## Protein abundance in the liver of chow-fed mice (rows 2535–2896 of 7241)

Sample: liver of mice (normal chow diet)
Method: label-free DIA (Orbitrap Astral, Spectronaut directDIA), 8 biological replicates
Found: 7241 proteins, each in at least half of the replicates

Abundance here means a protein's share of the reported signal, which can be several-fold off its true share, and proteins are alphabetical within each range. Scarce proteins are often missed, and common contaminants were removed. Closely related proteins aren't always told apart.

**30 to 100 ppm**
Aasdhppt (L-aminoadipate-semialdehyde dehydrogenase-phosphopantetheinyl transferase) [Q9CQF6]; Abcb8 (Mitochondrial potassium channel ATP-binding subunit) [Q9CXJ4]; Abcf3 (ATP-binding cassette sub-family F member 3) [Q8K268]; Abraxas2 (BRISC complex subunit Abraxas 2) [Q3TCJ1]; Acp2 (Lysosomal acid phosphatase) [P24638]; Adpgk (ADP-dependent glucokinase) [Q8VDL4]; Agmo (Alkylglycerol monooxygenase) [Q8BS35]; Ago3 (Protein argonaute-3) [Q8CJF9].
Ahcyl2 (Putative adenosylhomocysteinase 3) [Q68FL4]; Akap1 (A-kinase anchor protein 1, mitochondrial) [O08715]; Akt2 (RAC-beta serine/threonine-protein kinase) [Q60823]; Alg10b (Dol-P-Glc:Glc(2)Man(9)GlcNAc(2)-PP-Dol alpha-1,2-glucosyltransferase) [Q3UGP8]; Anxa1 (Annexin A1) [P10107]; Apoa5 (Apolipoprotein A-V) [Q8C7G5]; Arfgef2 (Brefeldin A-inhibited guanine nucleotide-exchange protein 2) [A2A5R2]; Arfip1 (Arfaptin-1) [G5E8V9].
Arhgap35 (Rho GTPase-activating protein 35) [Q91YM2]; Arhgef1 (Rho guanine nucleotide exchange factor 1) [Q61210]; Arhgef12 (Rho guanine nucleotide exchange factor 12) [Q8R4H2]; Arl5b (ADP-ribosylation factor-like protein 5B) [Q9D4P0]; Armc1 (Armadillo repeat-containing protein 1) [Q9D7A8]; Arpc1a (Actin-related protein 2/3 complex subunit 1A) [Q9R0Q6]; Ascc3 (Activating signal cointegrator 1 complex subunit 3) [E9PZJ8]; Asrgl1 (Isoaspartyl peptidase/L-asparaginase) [Q8C0M9].
Atg2b (Autophagy-related protein 2 homolog B) [Q80XK6]; Babam1 (BRISC and BRCA1-A complex member 1) [Q3UI43]; Bag1 (BAG family molecular chaperone regulator 1) [Q60739]; Baiap2 (BAR/IMD domain-containing adapter protein 2) [Q8BKX1]; Bak1 (Bcl-2 homologous antagonist/killer) [O08734]; Bles03 (UPF0696 protein C11orf68 homolog) [Q8VD62]; Bola2 (BolA-like protein 2) [Q8BGS2]; Bpgm (Bisphosphoglycerate mutase) [P15327].
Brap (BRCA1-associated protein) [Q99MP8]; Bud31 (Protein BUD31 homolog) [Q6PGH1]; C2cd2 (C2 domain-containing protein 2) [E9Q3C1]; C8a (Complement component C8 alpha chain) [Q8K182]; Cadm1 (Cell adhesion molecule 1) [Q8R5M8]; Casp7 (Caspase-7) [P97864]; Cast (Calpastatin) [P51125]; Ccny (Cyclin-Y) [Q8BGU5].
Cdc42bpb (Serine/threonine-protein kinase MRCK beta) [Q7TT50]; Cdh1 (Cadherin-1) [P09803]; Cdo1 (Cysteine dioxygenase type 1) [P60334]; Cdv3 (Protein CDV3) [Q4VAA2]; Cert1 (Ceramide transfer protein) [Q9EQG9]; Chchd2 (Coiled-coil-helix-coiled-coil-helix domain-containing protein 2) [Q9D1L0]; Clec3b (Tetranectin) [P43025]; Clec4g (C-type lectin domain family 4 member G) [Q8BNX1].
Clptm1 (Putative lipid scramblase CLPTM1) [Q8VBZ3]; Cmc1 (COX assembly mitochondrial protein homolog) [Q9CPZ8]; Cmpk2 (UMP-CMP kinase 2, mitochondrial) [Q3U5Q7]; Cobll1 (Cordon-bleu protein-like 1) [Q3UMF0]; Csnk2a2 (Casein kinase II subunit alpha') [O54833]; Cstf2 (Cleavage stimulation factor subunit 2) [Q8BIQ5]; Ctbp2 (C-terminal-binding protein 2) [P56546]; Cutc (Copper homeostasis protein cutC homolog) [Q9D8X1].
Cyp2b10 (Cytochrome P450 2B10) [P12791]; Cyp2u1 (Cytochrome P450 2U1) [Q9CX98]; Cyp39a1 (24-hydroxycholesterol 7-alpha-hydroxylase) [Q9JKJ9]; Cyrib (CYFIP-related Rac1 interactor B) [Q921M7]; Dag1 (Dystroglycan 1) [Q62165]; Dbnl (Drebrin-like protein) [Q62418]; Ddx46 (Probable ATP-dependent RNA helicase DDX46) [Q569Z5]; Dek (Protein DEK) [Q7TNV0].
Dennd4c (DENN domain-containing protein 4C) [A6H8H2]; Denr (Density-regulated protein) [Q9CQJ6]; Derl2 (Derlin-2) [Q8BNI4]; Dgat1 (Diacylglycerol O-acyltransferase 1) [Q9Z2A7]; Dhx29 (ATP-dependent RNA helicase DHX29) [Q6PGC1]; Dhx30 (ATP-dependent RNA helicase DHX30) [Q99PU8]; Dhx36 (ATP-dependent DNA/RNA helicase DHX36) [Q8VHK9]; Diaph2 (Protein diaphanous homolog 2) [O70566].
Dnajb12 (DnaJ homolog subfamily B member 12) [Q9QYI4]; Dnajc7 (DnaJ homolog subfamily C member 7) [Q9QYI3]; Dpp8 (Dipeptidyl peptidase 8) [Q80YA7]; Dpy19l1 (Protein C-mannosyl-transferase DPY19L1) [A6X919]; Dusp23 (Dual specificity protein phosphatase 23) [Q6NT99]; Dym (Dymeclin) [Q8CHY3]; Dync1i2 (Cytoplasmic dynein 1 intermediate chain 2) [O88487]; Ears2 (Nondiscriminating glutamyl-tRNA synthetase EARS2, mitochondrial) [Q9CXJ1].
Edc4 (Enhancer of mRNA-decapping protein 4) [Q3UJB9]; Eef1e1 (Eukaryotic translation elongation factor 1 epsilon-1) [Q9D1M4]; Eif2a (Eukaryotic translation initiation factor 2A) [Q8BJW6]; Eif2s3x (Eukaryotic translation initiation factor 2 subunit 3, X-linked) [Q9Z0N1]; Elmo3 (Engulfment and cell motility protein 3) [Q8BYZ7]; Erbin (Erbin) [Q80TH2]; Erc1 (ELKS/Rab6-interacting/CAST family member 1) [Q99MI1]; Esyt2 (Extended synaptotagmin-2) [Q3TZZ7].
Etnk2 (Ethanolamine kinase 2) [A7MCT6]; Eva1a (Protein eva-1 homolog A) [Q91WM6]; Exoc3 (Exocyst complex component 3) [Q6KAR6]; Exoc4 (Exocyst complex component 4) [O35382]; Exosc4 (Exosome complex component RRP41) [Q921I9]; Exosc7 (Exosome complex exonuclease RRP42) [Q9D0M0]; F10 (Coagulation factor X) [O88947]; F11r (Junctional adhesion molecule A) [O88792].
Fadd (FAS-associated death domain protein) [Q61160]; Fam136a (Protein FAM136A) [Q9CR98]; Fam210a (Protein FAM210A) [Q8BGY7]; Fbln5 (Fibulin-5) [Q9WVH9]; Fcsk (L-fucose kinase) [Q7TMC8]; Fdx2 (Ferredoxin-2, mitochondrial) [Q9CPW2]; Fermt3 (Fermitin family homolog 3) [Q8K1B8]; Fhip2a (FHF complex subunit HOOK interacting protein 2A) [Q8CDM8].
Fkbp5 (Peptidyl-prolyl cis-trans isomerase FKBP5) [Q64378]; Fmo4 (Dimethylaniline monooxygenase [N-oxide-forming] 4) [Q8VHG0]; Fn3k (Fructosamine-3-kinase) [Q9ER35]; Gadd45gip1 (Large ribosomal subunit protein mL64) [Q9CR59]; Gak (Cyclin-G-associated kinase) [Q99KY4]; Gcsh (Glycine cleavage system H protein, mitochondrial) [Q91WK5]; Gdap2 (Ganglioside-induced differentiation-associated protein 2) [Q9DBL2]; Get4 (Golgi to ER traffic protein 4 homolog) [Q9D1H7].
Ggct (Gamma-glutamylcyclotransferase) [Q9D7X8]; Gnai3 (Guanine nucleotide-binding protein G(i) subunit alpha-3) [Q9DC51]; Gnaq (Guanine nucleotide-binding protein G(q) subunit alpha) [P21279]; Gnpda1 (Glucosamine-6-phosphate deaminase 1) [O88958]; Golga2 (Golgin subfamily A member 2) [Q921M4]; Golph3 (Golgi phosphoprotein 3) [Q9CRA5]; Gpat4 (Glycerol-3-phosphate acyltransferase 4) [Q8K2C8]; Gpx3 (Glutathione peroxidase 3) [P46412].
Grb2 (Growth factor receptor-bound protein 2) [Q60631]; Grsf1 (G-rich sequence factor 1) [Q8C5Q4]; Gucy1b1 (Guanylate cyclase soluble subunit beta-1) [O54865]; H1-1 (Histone H1.1) [P43275]; Hacd2 (Very-long-chain (3R)-3-hydroxyacyl-CoA dehydratase 2) [Q9D3B1]; Hbs1l (HBS1-like protein) [Q69ZS7]; Hdgfl2 (Hepatoma-derived growth factor-related protein 2) [Q3UMU9]; Herc4 (Probable E3 ubiquitin-protein ligase HERC4) [Q6PAV2].
Hmgb2 (High mobility group protein B2) [P30681]; Hmgn5 (High mobility group nucleosome-binding domain-containing protein 5) [Q9JL35]; Hmox2 (Heme oxygenase 2) [O70252]; Hnrnpul1 (Heterogeneous nuclear ribonucleoprotein U-like protein 1) [Q8VDM6]; Hook3 (Protein Hook homolog 3) [Q8BUK6]; Hras (GTPase HRas) [Q61411]; Hspa1l (Heat shock 70 kDa protein 1-like) [P16627]; Ifih1 (Interferon-induced helicase C domain-containing protein 1) [Q8R5F7].
Inf2 (Inverted formin-2) [Q0GNC1]; Ipo9 (Importin-9) [Q91YE6]; Irf3 (Interferon regulatory factor 3) [P70671]; Ist1 (IST1 homolog) [Q9CX00]; Itpr1 (Inositol 1,4,5-trisphosphate-gated calcium channel ITPR1) [P11881]; Itsn1 (Intersectin-1) [Q9Z0R4]; Kank2 (KN motif and ankyrin repeat domain-containing protein 2) [Q8BX02]; Kgd4 (Alpha-ketoglutarate dehydrogenase component 4) [Q9CQX8].
Khdrbs1 (KH domain-containing, RNA-binding, signal transduction-associated protein 1) [Q60749]; Kiaa1671 (Uncharacterized protein KIAA1671) [Q8BRV5]; Kif13a (Kinesin-like protein KIF13A) [Q9EQW7]; Kpna1 (Importin subunit alpha-5) [Q60960]; Lamb2 (Laminin subunit beta-2) [Q61292]; Larp4 (La-related protein 4) [Q8BWW4]; Lclat1 (Lysocardiolipin acyltransferase 1) [Q3UN02]; Ldhb (L-lactate dehydrogenase B chain) [P16125].
Ldlr (Low-density lipoprotein receptor) [P35951]; Lima1 (LIM domain and actin-binding protein 1) [Q9ERG0]; Lmf2 (Lipase maturation factor 2) [Q8C3X8]; Lsm12 (Protein LSM12) [Q9D0R8]; Lsr (Lipolysis-stimulated lipoprotein receptor) [Q99KG5]; Lyz2 (Lysozyme C-2) [P08905]; Man2c1 (Alpha-mannosidase 2C1) [Q91W89]; Mb (Myoglobin) [P04247].
Mesd (LRP chaperone MESD) [Q9ERE7]; Mfsd3 (Major facilitator superfamily domain-containing protein 3) [Q5U419]; Mindy1 (Ubiquitin carboxyl-terminal hydrolase MINDY-1) [Q76LS9]; Mlxipl (Carbohydrate-responsive element-binding protein) [Q99MZ3]; Mmaa (Methylmalonic aciduria type A homolog, mitochondrial) [Q8C7H1]; Mpi (Mannose-6-phosphate isomerase) [Q924M7]; Mroh1 (Maestro heat-like repeat-containing protein family member 1) [E0CZ22]; Mrpl22 (Large ribosomal subunit protein uL22m) [Q8BU88].
Mrpl28 (Large ribosomal subunit protein bL28m) [Q9D1B9]; Mrpl41 (Large ribosomal subunit protein mL41) [Q9CQN7]; Mrpl49 (Large ribosomal subunit protein mL49) [Q9CQ40]; Mrps18c (Small ribosomal subunit protein bS18m) [Q8R2L5]; Mrps31 (Small ribosomal subunit protein mS31) [Q61733]; Mrps33 (Small ribosomal subunit protein mS33) [Q9D2R8]; Mrps7 (Small ribosomal subunit protein uS7m) [Q80X85]; Mta2 (Metastasis-associated protein MTA2) [Q9R190].
Mtif2 (Translation initiation factor IF-2, mitochondrial) [Q91YJ5]; Mtm1 (Myotubularin) [Q9Z2C5]; Myh14 (Myosin-14) [Q6URW6]; Naa15 (N-alpha-acetyltransferase 15, NatA auxiliary subunit) [Q80UM3]; Nars2 (Asparaginyl-tRNA synthetase) [Q8BGV0]; Nat10 (RNA cytidine acetyltransferase) [Q8K224]; Ndufaf1 (Complex I intermediate-associated protein 30, mitochondrial) [Q9CWX2]; Ndufaf2 (NADH dehydrogenase [ubiquinone] 1 alpha subcomplex assembly factor 2) [Q59J78].
Necap1 (Adaptin ear-binding coat-associated protein 1) [Q9CR95]; Nek7 (Serine/threonine-protein kinase Nek7) [Q9ES74]; Nhlrc3 (NHL repeat-containing protein 3) [Q8CCH2]; Nid2 (Nidogen-2) [O88322]; Nif3l1 (NIF3-like protein 1) [Q9EQ80]; Nmnat1 (Nicotinamide/nicotinic acid mononucleotide adenylyltransferase 1) [Q9EPA7]; Nmnat3 (Nicotinamide/nicotinic acid mononucleotide adenylyltransferase 3) [Q99JR6]; Nptn (Neuroplastin) [P97300].
Nt5c3a (Cytosolic 5'-nucleotidase 3A) [Q9D020]; Nt5e (5'-nucleotidase) [Q61503]; Nudt4 (Diphosphoinositol polyphosphate phosphohydrolase 2) [Q8R2U6]; Nup210 (Nuclear pore membrane glycoprotein 210) [Q9QY81]; Nup98 (Nuclear pore complex protein Nup98-Nup96) [Q6PFD9]; Nutf2 (Nuclear transport factor 2) [P61971]; Odr4 (Protein odr-4 homolog) [Q4PJX1]; Oga (Protein O-GlcNAcase) [Q9EQQ9].
P01631 (Ig kappa chain V-II region 26-10); P01644 (Ig kappa chain V-V region HP R16.7); Palmd (Palmdelphin) [Q9JHU2]; Papss1 (Bifunctional 3'-phosphoadenosine 5'-phosphosulfate synthase 1) [Q60967]; Paqr7 (Membrane progestin receptor alpha) [Q80ZE4]; Parp1 (Poly [ADP-ribose] polymerase 1) [P11103]; Parp12 (Protein mono-ADP-ribosyltransferase PARP12) [Q8BZ20]; Pdcd10 (Programmed cell death protein 10) [Q8VE70].
Pde2a (cGMP-dependent 3',5'-cyclic phosphodiesterase) [Q922S4]; Pdk4 ([Pyruvate dehydrogenase (acetyl-transferring)] kinase isozyme 4, mitochondrial) [O70571]; Pelp1 (Proline-, glutamic acid- and leucine-rich protein 1) [Q9DBD5]; Pex16 (Peroxisomal membrane protein PEX16) [Q91XC9]; Pex19 (Peroxisomal biogenesis factor 19) [Q8VCI5]; Pex3 (Peroxisomal biogenesis factor 3) [Q9QXY9]; Pfdn1 (Prefoldin subunit 1) [Q9CWM4]; Pfkl (ATP-dependent 6-phosphofructokinase, liver type) [P12382].
Pgap1 (GPI inositol-deacylase) [Q3UUQ7]; Pgk2 (Phosphoglycerate kinase 2) [P09041]; Phpt1 (14 kDa phosphohistidine phosphatase) [Q9DAK9]; Pi4k2a (Phosphatidylinositol 4-kinase type 2-alpha) [Q2TBE6]; Pik3c3 (Phosphatidylinositol 3-kinase catalytic subunit type 3) [Q6PF93]; Plcb3 (1-phosphatidylinositol 4,5-bisphosphate phosphodiesterase beta-3) [P51432]; Plin3 (Perilipin-3) [Q9DBG5]; Pllp (Plasmolipin) [Q9DCU2].
Pnn (Pinin) [O35691]; Poglut3 (Protein O-glucosyltransferase 3) [G5E897]; Polr2b (DNA-directed RNA polymerase II subunit RPB2) [Q8CFI7]; Polr2c (DNA-directed RNA polymerase II subunit RPB3) [P97760]; Polr2f (DNA-directed RNA polymerases I, II, and III subunit RPABC2) [P61219]; Ppat (Amidophosphoribosyltransferase) [Q8CIH9]; Ppip5k2 (Inositol hexakisphosphate and diphosphoinositol-pentakisphosphate kinase 2) [Q6ZQB6]; Ppm1f (Protein phosphatase 1F) [Q8CGA0].
Ppm1g (Protein phosphatase 1G) [Q61074]; Ppme1 (Protein phosphatase methylesterase 1) [Q8BVQ5]; Ppp1cb (Serine/threonine-protein phosphatase PP1-beta catalytic subunit) [P62141]; Ppp6c (Serine/threonine-protein phosphatase 6 catalytic subunit) [Q9CQR6]; Prcp (Lysosomal Pro-X carboxypeptidase) [Q7TMR0]; Proc (Vitamin K-dependent protein C) [P33587]; Prox1 (Prospero homeobox protein 1) [P48437]; Proz (Vitamin K-dependent protein Z) [Q9CQW3].
Prpf4 (U4/U6 small nuclear ribonucleoprotein Prp4) [Q9DAW6]; Prxl2b (Prostamide/prostaglandin F synthase) [Q9DB60]; Psip1 (PC4 and SFRS1-interacting protein) [Q99JF8]; Psmd10 (26S proteasome non-ATPase regulatory subunit 10) [Q9Z2X2]; Psmf1 (Proteasome inhibitor PI31 subunit) [Q8BHL8]; Pspc1 (Paraspeckle component 1) [Q8R326]; Ptdss1 (Phosphatidylserine synthase 1) [Q99LH2]; Ptgs1 (Prostaglandin G/H synthase 1) [P22437].
Ptk2 (Focal adhesion kinase 1) [P34152]; Ptpn11 (Tyrosine-protein phosphatase non-receptor type 11) [P35235]; Ptprd (Receptor-type tyrosine-protein phosphatase delta) [Q64487]; Purb (Transcriptional regulator protein Pur-beta) [O35295]; Q8VE95 (UPF0598 protein C8orf82 homolog); Rab4a (Ras-related protein Rab-4A) [P56371]; Rab4b (Ras-related protein Rab-4B) [Q91ZR1]; Rad21 (Double-strand-break repair protein rad21 homolog) [Q61550].
Rad23a (UV excision repair protein RAD23 homolog A) [P54726]; Raly (RNA-binding protein Raly) [Q64012]; Ranbp2 (E3 SUMO-protein ligase RanBP2) [Q9ERU9]; Rap1gds1 (Rap1 GTPase-GDP dissociation stimulator 1) [E9Q912]; Rap2a (Ras-related protein Rap-2a) [Q80ZJ1]; Rars2 (Probable arginine--tRNA ligase, mitochondrial) [Q3U186]; Rbbp9 (Serine hydrolase RBBP9) [O88851]; Rbks (Ribokinase) [Q8R1Q9].
Rmnd1 (Required for meiotic nuclear division protein 1 homolog) [Q8CI78]; Rnf213 (E3 ubiquitin-protein ligase RNF213) [E9Q555]; Rnmt (mRNA cap guanine-N(7) methyltransferase) [Q9D0L8]; Rps6ka1 (Ribosomal protein S6 kinase alpha-1) [P18653]; Rptor (Regulatory-associated protein of mTOR) [Q8K4Q0]; Rrn3 (RNA polymerase I-specific transcription initiation factor RRN3) [B2RS91]; Rusf1 (RUS family member 1) [Q91W34]; Sar1a (Small COPII coat GTPase SAR1A) [P36536].
Sarnp (SAP domain-containing ribonucleoprotein) [Q9D1J3]; Sat2 (Thialysine N-epsilon-acetyltransferase) [Q6P8J2]; Scyl3 (Protein-associating with the carboxyl-terminal domain of ezrin) [Q9DBQ7]; Sdr42e1 (Short-chain dehydrogenase/reductase family 42E member 1) [Q9D665]; Selenot (Thioredoxin reductase-like selenoprotein T) [P62342]; Serhl (Serine hydrolase-like protein) [Q9EPB5]; Serpina10 (Protein Z-dependent protease inhibitor) [Q8R121]; Setd3 (Actin-histidine N-methyltransferase) [Q91WC0].
Sh3bgrl3 (SH3 domain-binding glutamic acid-rich-like protein 3) [Q91VW3]; Skic2 (Superkiller complex protein 2) [Q6NZR5]; Skic3 (Superkiller complex protein 3) [F8VPK0]; Slc25a25 (Mitochondrial adenyl nucleotide antiporter SLC25A25) [A2ASZ8]; Slc31a1 (High affinity copper uptake protein 1) [Q8K211]; Slc35a3 (UDP-N-acetylglucosamine transporter) [Q8R1T4]; Slco2b1 (Solute carrier organic anion transporter family member 2B1) [Q8BXB6]; Sltm (SAFB-like transcription modulator) [Q8CH25].
Smap1 (Stromal membrane-associated protein 1) [Q91VZ6]; Spryd7 (SPRY domain-containing protein 7) [Q3TFQ1]; Sptb (Spectrin beta chain, erythrocytic) [P15508]; Srp19 (Signal recognition particle 19 kDa protein) [Q9D7A6]; Ssbp1 (Single-stranded DNA-binding protein, mitochondrial) [Q9CYR0]; Stab2 (Stabilin-2) [Q8R4U0]; Stat2 (Signal transducer and activator of transcription 2) [Q9WVL2]; Stom (Stomatin) [P54116].
Stx8 (Syntaxin-8) [O88983]; Stxbp3 (Syntaxin-binding protein 3) [Q60770]; Sugt1 (Protein SGT1 homolog) [Q9CX34]; Sult1c2 (Sulfotransferase 1C2) [Q9D939]; Sult2b1 (Sulfotransferase 2B1) [O35400]; Supt16h (FACT complex subunit SPT16) [Q920B9]; Svil (Supervillin) [Q8K4L3]; Syap1 (Synapse-associated protein 1) [Q9D5V6].
Tapt1 (Transmembrane anterior posterior transformation protein 1) [Q4VBD2]; Tasor (Protein TASOR) [Q69ZR9]; Tbcb (Tubulin-folding cofactor B) [Q9D1E6]; Tecpr1 (Tectonin beta-propeller repeat-containing protein 1) [Q80VP0]; Tefm (Transcription elongation factor, mitochondrial) [Q5SSK3]; Tex2 (Testis-expressed protein 2) [Q6ZPJ0]; Tfam (Transcription factor A, mitochondrial) [P40630]; Tfb1m (Dimethyladenosine transferase 1, mitochondrial) [Q8JZM0].
Tfrc (Transferrin receptor protein 1) [Q62351]; Timm22 (Mitochondrial import inner membrane translocase subunit Tim22) [Q9CQ85]; Tlcd1 (TLC domain-containing protein 1) [Q99JT6]; Tlcd4 (TLC domain-containing protein 4) [Q8CGF5]; Tmem126b (Complex I assembly factor TMEM126B, mitochondrial) [Q9D1R1]; Tmem160 (Transmembrane protein 160) [Q9D938]; Tmem43 (Transmembrane protein 43) [Q9DBS1]; Tmem97 (Sigma intracellular receptor 2) [Q8VD00].
Tmsb10 (Thymosin beta-10) [Q6ZWY8]; Tnpo3 (Transportin-3) [Q6P2B1]; Tns2 (Tensin-2) [Q8CGB6]; Tomm34 (Mitochondrial import receptor subunit TOM34) [Q9CYG7]; Tprkb (EKC/KEOPS complex subunit Tprkb) [Q8QZZ7]; Trappc11 (Trafficking protein particle complex subunit 11) [B2RXC1]; Trappc12 (Trafficking protein particle complex subunit 12) [Q8K2L8]; Trio (Triple functional domain protein) [Q0KL02].
Trit1 (tRNA dimethylallyltransferase) [Q80UN9]; Tsnax (Translin-associated protein X) [Q9QZE7]; Tspan9 (Tetraspanin-9) [Q8BJU2]; Tsr2 (Pre-rRNA-processing protein TSR2 homolog) [Q8C8T8]; Tubb3 (Tubulin beta-3 chain) [Q9ERD7]; Tubg1 (Tubulin gamma-1 chain) [P83887]; Tysnd1 (Peroxisomal leader peptide-processing protease) [Q9DBA6]; U2surp (U2 snRNP-associated SURP motif-containing protein) [Q6NV83].
Uaca (Uveal autoantigen with coiled-coil domains and ankyrin repeats) [Q8CGB3]; Uap1l1 (UDP-N-acetylhexosamine pyrophosphorylase-like protein 1) [Q3TW96]; Uba3 (NEDD8-activating enzyme E1 catalytic subunit) [Q8C878]; Uba5 (Ubiquitin-like modifier-activating enzyme 5) [Q8VE47]; Uba6 (Ubiquitin-like modifier-activating enzyme 6) [Q8C7R4]; Ube2l6 (Ubiquitin/ISG15-conjugating enzyme E2 L6) [Q9QZU9]; Ube2q1 (Ubiquitin-conjugating enzyme E2 Q1) [Q7TSS2]; Uck1 (Uridine-cytidine kinase 1) [P52623].
Uqcc6 (Ubiquinol-cytochrome c reductase complex assembly factor 6) [Q8BTC1]; Uqcrh (Cytochrome b-c1 complex subunit 6, mitochondrial) [P99028]; Usp39 (Ubiquitin carboxyl-terminal hydrolase 39) [Q3TIX9]; Vac14 (Protein VAC14 homolog) [Q80WQ2]; Vars2 (Valine--tRNA ligase, mitochondrial) [Q3U2A8]; Vbp1 (Prefoldin subunit 3) [P61759]; Vps18 (Vacuolar protein sorting-associated protein 18 homolog) [Q8R307]; Vps29 (Vacuolar protein sorting-associated protein 29) [Q9QZ88].
Vps45 (Vacuolar protein sorting-associated protein 45) [P97390]; Vps53 (Vacuolar protein sorting-associated protein 53 homolog) [Q8CCB4]; Washc5 (WASH complex subunit 5) [Q8C2E7]; Wasl (Actin nucleation-promoting factor WASL) [Q91YD9]; Wdr11 (WD repeat-containing protein 11) [Q8K1X1]; Wdr91 (WD repeat-containing protein 91) [Q7TMQ7]; Xpo7 (Exportin-7) [Q9EPK7]; Xpot (Exportin-T) [Q9CRT8].
Yipf3 (Protein YIPF3) [Q3UDR8]; Znf207 (BUB3-interacting and GLEBS motif-containing protein ZNF207) [Q9JMD0].